## Homo sapiens PCED1B (PC-esterase domain-containing protein 1B)

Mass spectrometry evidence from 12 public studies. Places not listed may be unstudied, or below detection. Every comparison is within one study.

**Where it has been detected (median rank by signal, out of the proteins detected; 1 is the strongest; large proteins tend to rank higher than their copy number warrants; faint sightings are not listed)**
* A431 cells; rank 3500 of 7900 (1 study)
* PSN1 cells; rank 4400 of 8900 (1 study)
* Huh7 cells; rank 5700 of 11000 (1 study)
* CD4+ T cells; rank 4800 of 7700 (1 study)
* HCT116 cells; rank 5800 of 11000 (1 study)
* NCI-H1975 cells; rank 5200 of 7900 (1 study)
* HEK293 cells; rank 6200 of 11000 (1 study)
* trophectoderm-like cells; rank 5800 of 8600 (1 study)

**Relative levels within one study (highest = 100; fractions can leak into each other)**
* CCRF-SB cells 100, MOLT-16 cells 87, TALL-104 cells 72, MN-60 cells 68, down to HAL-01 cells 4
* A431 cells 100, NCI-H1975 cells 33

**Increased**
* DZNep vs vehicle, SARS-CoV infected, in human A549-ACE2 cells: quantified only in SARS-CoV DZNep (n=4)

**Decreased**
* influenza A virus infection (18 h) vs mock, in human A549 cells: 1.7-fold (n=3)
* day 7 of neuronal induction vs undifferentiated iPSCs, in human iPSC-derived cells carrying doxycycline-inducible NGN2, cultured feeder-free: quantified only in iPSC (n=3)
* day 14 of neuronal induction vs undifferentiated iPSCs, in human iPSC-derived cells carrying doxycycline-inducible NGN2, cultured feeder-free: quantified only in iPSC (n=3)
* IFN-γ (48 h) vs no IFN-γ, both with negative control siRNA, in human NCI-H1944 lung adenocarcinoma cells: 1.5-fold (n=3)
* DOT1L inhibitor plus EZH2 inhibitor vs DMSO, in human OCI-Ly8 diffuse large B cell lymphoma cells: 1.7-fold (n=4)
* 2% DMSO vs N2B27 medium without DMSO, in human naive pluripotent stem cells differentiated in 2D culture toward trophectoderm: 3.6-fold

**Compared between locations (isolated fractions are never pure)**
* nucleus vs cytosol, resting cells, in Homo sapiens CD4+ T cells: 2.9-fold higher (n=3)